# Lsm8 – U6 snRNA-associated Sm-like protein LSm8 in Mus musculus [Q6ZWM4] (entries 1 to 176 of 352)

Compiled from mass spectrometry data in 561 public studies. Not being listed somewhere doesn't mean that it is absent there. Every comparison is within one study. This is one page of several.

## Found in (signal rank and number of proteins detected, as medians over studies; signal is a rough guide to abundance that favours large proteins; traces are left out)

- cerebral microvessels — #210 of 2300 (1 study)
- orthotopic ovarian tumor — #200 of 930 (1 study)
- Hepa 1-6 cells — #630 of 7800 (1 study)
- naive CD8+ T cells — #510 of 4700 (2 studies, 360 to 670)
- inhibitory forebrain neurons — #490 of 3800 (1 study)
- spermatocytes — #680 of 7000 (1 study)
- thymus — #730 of 7800 (3 studies, 590 to 740)
- MIN6 cells — #800 of 8300 (1 study)
- neuroblastoma tumor — #840 of 8200 (2 studies, 600 to 1100)
- activated splenocytes — #660 of 5000 (1 study)
- calvarial osteoblasts — #670 of 4800 (1 study)
- activated T cells — #460 of 2300 (1 study)
- marginal zone B cells — #680 of 4900 (1 study)
- splenic marginal zone B cells — #680 of 4900 (1 study)
- spermatogonia — #850 of 7300 (1 study)
- pluripotent stem cells — #850 of 7000 (1 study)
- renal proximal tubule cells — #480 of 2000 (1 study)
- neocortex — #770 of 5100 (1 study)
- pancreatic cancer cells — #960 of 7100 (1 study)
- BMA3.1A7 cells — #860 of 5500 (1 study)
- dentate gyrus granule cell layer — #710 of 3700 (1 study)
- CD8+ T cells — #960 of 6600 (13 studies, middle half 770 to 1400)
- Pfa1 cells — #760 of 4100 (1 study)
- neural progenitor cells — #580 of 2400 (3 studies, 520 to 740)
- round spermatids — #940 of 6100 (2 studies, 800 to 1100)
- microglia — #930 of 6000 (9 studies, middle half 530 to 1100)
- naive CD4+ T cells — #760 of 3800 (3 studies, 710 to 810)
- CD4+ T cells — #960 of 6100 (9 studies, middle half 580 to 1100)
- hematopoietic progenitor cells — #1000 of 6600 (1 study)
- Hoxb8 progenitor cells — #880 of 4800 (1 study)
- LSK hematopoietic stem and progenitor cells — #510 of 1500 (1 study)
- embryonic cerebral cortex — #1000 of 6200 (2 studies, 650 to 1400)
- bone marrow pro/pre-B cells — #870 of 4200 (1 study)
- ovary — #1100 of 6900 (2 studies, 730 to 1500)
- preMegE bone marrow progenitors — #890 of 4200 (1 study)
- cancer-associated fibroblasts — #1000 of 5500 (1 study)
- spleen T cells — #800 of 3300 (1 study)
- small intestine — #1100 of 6000 (2 studies)
- femur — #1100 of 6200 (1 study)
- leukemia stem cells — #1100 of 6100 (2 studies, 730 to 1500)
- spleen — #1100 of 6300 (12 studies, middle half 810 to 2500)
- muscle stem cells — #1100 of 5900 (2 studies, 1000 to 1200)
- retina — #980 of 4600 (10 studies, middle half 840 to 1700)
- mammary tumor cells — #760 of 2800 (2 studies, 640 to 880)
- cochlea — #560 of 1500 (1 study)
- midbrain — #1000 of 5100 (1 study)
- GT1-7 cells — #900 of 3700 (1 study)
- Hoxb8-derived neutrophils — #930 of 3900 (1 study)
- peritoneal macrophages — #1200 of 6800 (1 study)
- forearm bone — #1200 of 6400 (1 study)
- J774A.1 cells — #1100 of 5900 (1 study)
- large intestine — #1300 of 7300 (1 study)
- preCFU-E bone marrow progenitors — #1000 of 4400 (1 study)
- pelvis — #1200 of 6100 (1 study)
- activated B cells — #1300 of 7800 (2 studies, 1300 to 1400)
- mast cells — #1200 of 6600 (1 study)
- small cell lung cancer cells — #1200 of 5700 (1 study)
- skin — #1100 of 5100 (2 studies, 960 to 1300)
- somites — #1400 of 7500 (1 study)
- retinal progenitor cells — #1100 of 4700 (1 study)
- splenic CD4+ T cells — #650 of 1700 (1 study)
- iKras PDAC cells — #1100 of 5100 (1 study)
- hippocampal CA pyramidal cell layer — #970 of 3800 (1 study)
- Neuro-2a cells — #1100 of 5200 (4 studies, 990 to 2700)
- stomach — #1400 of 7700 (3 studies, 1300 to 1500)
- T cells — #1200 of 5100 (4 studies, 510 to 1700)
- pre-B cells — #910 of 3000 (2 studies, 590 to 1200)
- cerebellum — #1300 of 6000 (7 studies, 920 to 2600)
- BV-2 cells — #1300 of 6100 (4 studies, 730 to 2000)
- blastocyst — #1100 of 4400 (3 studies, 1000 to 1800)
- cortical cultures — #890 of 2700 (2 studies, 640 to 1100)
- kidney medullary cells — #1100 of 4200 (1 study)
- cortical neurons — #1300 of 6000 (3 studies, 500 to 1900)
- RAW264.7 cells — #1200 of 4900 (5 studies, 900 to 1900)
- Renca cells — #530 of 920 (1 study)
- splenic red pulp macrophages — #1400 of 6400 (1 study)
- cortical GFP-negative cells — #1100 of 3900 (2 studies, 960 to 1200)
- neural stem cells — #1100 of 4000 (3 studies, 920 to 1900)
- C2C12 myoblasts — #740 of 1700 (1 study)
- morula — #1200 of 4300 (2 studies, 740 to 1600)
- anterior presomitic mesoderm — #1600 of 7500 (1 study)
- cortical cultures (Mus musculus with Human alphaherpesvirus 1) — #1200 of 4100 (1 study)
- kidney tubules — #1500 of 6100 (2 studies, 1400 to 1500)
- blood progenitor cells — #1700 of 8300 (1 study)
- spinal cord — #1100 of 3500 (3 studies, 1100 to 1900)
- C2C12 myotubes — #1200 of 3700 (4 studies, 310 to 1700)
- pancreatic islets — #1500 of 5900 (5 studies, 1100 to 3200)
- AML12 cells — #1200 of 4100 (3 studies, 980 to 1200)
- primary myoblasts — #1400 of 5000 (2 studies, 1200 to 1500)
- alveolar macrophages — #1200 of 4000 (1 study)
- posterior presomitic mesoderm — #1600 of 7400 (1 study)
- LM3 cells — #1500 of 5800 (1 study)
- paw skin — #1600 of 6900 (2 studies, 1200 to 2000)
- cardiac outflow tract — #1500 of 6200 (1 study)
- cytotoxic T cells — #1600 of 6600 (5 studies, 1100 to 1900)
- MutuDC cells — #1600 of 6400 (1 study)
- immortalized bone marrow-derived macrophages — #1400 of 5100 (3 studies, 920 to 2400)
- mIMCD-3 cells — #1400 of 5100 (2 studies, 570 to 2200)
- intestine — #1500 of 6000 (4 studies, 930 to 2700)
- hepatoma cells — #1800 of 8600 (1 study)
- γδT17 cells — #1500 of 6100 (1 study)
- AML cells — #1500 of 5600 (1 study)
- cecal submucosal edema — #900 of 2100 (1 study)
- NIH-3T3 cells — #1300 of 4300 (7 studies, 710 to 2600)
- bone marrow — #1600 of 6200 (3 studies, 1100 to 2400)
- Ba/F3 cells — #1400 of 4900 (3 studies, 1300 to 3300)
- oocytes and preimplantation embryos — #1000 of 2600 (1 study)
- jejunum — #1500 of 5400 (3 studies, 810 to 1600)
- bEnd.3 cells — #1500 of 5300 (2 studies, 1300 to 1800)
- peritoneal mast cells — #1400 of 4700 (1 study)
- embryonic stem cells — #1500 of 4900 (24 studies, middle half 910 to 1800)
- calvaria — #1400 of 4600 (1 study)
- embryonic fibroblasts — #1500 of 5300 (24 studies, middle half 1100 to 1900)
- gonadal adipose tissue — #1700 of 6400 (1 study)
- peritoneal exudate cells — #1500 of 4700 (1 study)
- glomerulus — #1500 of 5100 (4 studies, 670 to 2000)
- peripheral nerve — #1200 of 2900 (1 study)
- oocytes — #1300 of 3600 (3 studies, 310 to 2400)
- KPK cells — #1300 of 3700 (1 study)
- intestinal epithelial cells — #1900 of 7300 (1 study)
- Th17 cells — #1200 of 3100 (1 study)
- activated CD4+ T cells — #1500 of 4600 (2 studies, 1200 to 1800)
- neural retina — #1700 of 6200 (2 studies, 810 to 2700)
- MEF cells — #1600 of 5100 (1 study)
- testis — #1600 of 5200 (9 studies, middle half 1100 to 2200)
- cardiomyocytes — #1600 of 5500 (1 study)
- 3T3-L1 adipocytes — #1200 of 3000 (1 study)
- spleen B cells — #1700 of 5900 (2 studies, 1400 to 2100)
- colon (Mus musculus with Citrobacter rodentium) — #1600 of 4700 (1 study)
- intestinal organoids — #1700 of 5300 (2 studies, 1200 to 2100)
- bone marrow neutrophils — #1400 of 4000 (3 studies, 1400 to 1800)
- natural killer cells — #1500 of 4600 (2 studies, 1200 to 1900)
- Hoxb8-FL cells — #1200 of 2600 (1 study)
- hematopoietic stem cells — #1600 of 5100 (2 studies, 560 to 2700)
- gonadal white adipocytes — #2000 of 7600 (1 study)
- blood myeloid cells — #1800 of 6000 (1 study)
- mini-oocytes — #1800 of 6000 (1 study)
- MPC3 cells — #1200 of 2500 (1 study)
- colon absorptive progenitor cells — #970 of 1600 (1 study)
- colon crypt stem cells — #960 of 1600 (1 study)
- trachea — #870 of 1300 (1 study)
- lung — #1900 of 6000 (14 studies, middle half 1400 to 2000)
- bone marrow monocytes — #1600 of 4100 (1 study)
- B cells — #1900 of 6000 (3 studies, 900 to 3800)
- colon — #1600 of 4400 (8 studies, middle half 1300 to 1900)
- 2-cell embryo — #1200 of 2200 (1 study)
- subcutaneous white adipose tissue — #2000 of 6100 (3 studies, 1500 to 2900)
- cultured microglia — #2100 of 7000 (1 study)
- spinal cord macrophages — #2300 of 8400 (1 study)
- aorta — #1600 of 4200 (2 studies, 1600 to 1700)
- Y1 cells — #1500 of 3400 (1 study)
- bone marrow-derived dendritic cells — #1500 of 3200 (1 study)
- glomeruli — #2500 of 9700 (1 study)
- bone marrow-derived macrophages — #1800 of 5100 (9 studies, middle half 1800 to 2300)
- skin fibroblasts — #1900 of 5400 (1 study)
- brain endothelial cells — #1800 of 4900 (4 studies, 1200 to 2200)
- reprogrammed hepatocytes — #1600 of 3800 (1 study)
- full-grown oocytes — #1600 of 3800 (2 studies, 1500 to 1700)
- small intestine epithelium — #1700 of 4200 (2 studies, 1400 to 2100)
- left ventricle — #1800 of 4700 (4 studies, 1400 to 2500)
- soleus muscle — #1800 of 4600 (4 studies, 1200 to 2300)
- CGR8 cells — #2100 of 6000 (1 study)
- astrocytes — #2200 of 6800 (2 studies, 1700 to 2700)
- NCU10K cells — #1600 of 3600 (1 study)
- blood plasma — #1300 of 2400 (1 study)
- nucleus pulposus — #1800 of 4300 (1 study)
- cortical thymic epithelial cells — #1500 of 2900 (1 study)
- 8-cell embryo — #1700 of 3900 (2 studies, 1200 to 2200)
- epididymal white adipose tissue — #2200 of 6200 (3 studies, 2000 to 2800)
- tibialis anterior muscle — #1500 of 3000 (1 study)
- IMG microglial cells — #2500 of 7700 (2 studies, 1700 to 3200)
- 4-cell embryo — #1700 of 3600 (2 studies, 1400 to 2000)
- pericytes — #2000 of 5000 (1 study)
- back skin — #1700 of 3600 (1 study)
- hypothalamus — #2300 of 6200 (4 studies, 1300 to 3000)
- sublingual gland — #1800 of 3900 (1 study)